Title: Ig-like domain-containing protein (EGK_02589) in Macaca mulatta

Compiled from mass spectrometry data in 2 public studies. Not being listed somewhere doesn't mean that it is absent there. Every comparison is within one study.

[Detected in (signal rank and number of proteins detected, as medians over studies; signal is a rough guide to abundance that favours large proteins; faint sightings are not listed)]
* frontal pole — #110 of 6000 (1 study)
* superior temporal gyrus — #1500 of 6000 (1 study)
* hypothalamus — #2100 of 6100 (1 study)

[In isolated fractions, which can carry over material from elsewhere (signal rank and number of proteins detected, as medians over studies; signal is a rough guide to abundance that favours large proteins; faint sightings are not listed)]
* prefrontal cortex, heat-stable fraction — #240 of 1200 (1 study)